**Mus musculus Trim43c, Tripartite motif-containing protein 43C [P86449]**

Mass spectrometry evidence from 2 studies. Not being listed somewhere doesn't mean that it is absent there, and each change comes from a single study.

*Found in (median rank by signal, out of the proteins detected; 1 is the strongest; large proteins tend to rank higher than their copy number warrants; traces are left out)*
* IMG microglial cells  #720 of 7300 (1 study)

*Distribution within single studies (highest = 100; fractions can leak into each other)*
* morula 100, 8-cell embryo 87, blastocyst 37, 4-cell embryo 26, down to late 2-cell embryo 13

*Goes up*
* 8-cell embryo vs 4-cell embryo, in mouse oocytes and preimplantation embryos: 3.1-fold (n=3)
* late 2-cell embryo vs late 1-cell embryo, in mouse oocytes and preimplantation embryos: quantified only in late 2-cell (n=3)